Title: fadB2x (3-hydroxyacyl-CoA dehydrogenase FadB2x), Pseudomonas putida

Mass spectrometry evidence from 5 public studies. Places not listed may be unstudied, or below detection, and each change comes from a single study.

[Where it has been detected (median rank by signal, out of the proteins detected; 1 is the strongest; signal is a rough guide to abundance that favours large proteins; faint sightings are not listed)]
- cultured cells: rank 1300 of 1900 (3 studies, 1100 to 1300)

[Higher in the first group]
- fleQ deletion vs parent strain — engineered Pseudomonas putida KT2440 strain 2162 cells — 1.9x (n=4)
- gacA deletion vs parent strain — engineered Pseudomonas putida KT2440 strain 2162 cells — 3.5x (n=4)
- acetate vs glucose as carbon source — Pseudomonas putida KT2440 wild-type strain cultures — 5.1x (n=3)
- 0.5 g/L isoprenol vs glucose — Pseudomonas putida KT2440 wild-type cells carrying plasmid pTE518 — 2.8x (n=2)
- 1 g/L isoprenol vs glucose — Pseudomonas putida KT2440 wild-type cells carrying plasmid pTE518 — 4x (n=2)
- 2 g/L isoprenol vs glucose — Pseudomonas putida KT2440 wild-type cells carrying plasmid pTE518 — 4.5x (n=2)
- 24 h vs 8 h in tubes — Pseudomonas putida KT2440 engineered strain 2595 — 18x (n=3)
- 48 h vs 8 h in tubes — Pseudomonas putida KT2440 engineered strain 2595 — 33x (n=3)

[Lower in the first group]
- CRISPRi of PP_0812, PP_0815 vs control strain — Pseudomonas putida KT2440 isoprenol-producing CRISPRi strains — 4.1x (n=3)